# EMC5 – Membrane magnesium transporter, Drosophila melanogaster

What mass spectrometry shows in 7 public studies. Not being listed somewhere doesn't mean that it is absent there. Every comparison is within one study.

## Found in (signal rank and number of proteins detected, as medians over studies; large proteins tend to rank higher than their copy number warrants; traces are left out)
  testis [#3400 of 5700 (1 study)]
  S2R+ cells [#2900 of 4200 (1 study)]

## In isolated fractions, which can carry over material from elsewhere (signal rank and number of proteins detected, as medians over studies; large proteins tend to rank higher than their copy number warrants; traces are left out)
  embryo, nucleus [#400 of 3600 (1 study)]
  Kc167 cells, nucleus [#720 of 3600 (1 study)]
  S2 cells, lipid droplets [#1200 of 4100 (1 study)]

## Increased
  heterozygous atg2 mutation vs mtDNA mutator alone, in whole third instar Drosophila melanogaster larvae: 2.5x (n=4)
  heterozygous dilp1 mutation vs mtDNA mutator alone, in whole third instar Drosophila melanogaster larvae: 1.6x (n=4)

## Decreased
  P. entomophila infection (16 h) vs uninfected, in dissected guts of adult male Drosophila melanogaster: 1.6x (n=5)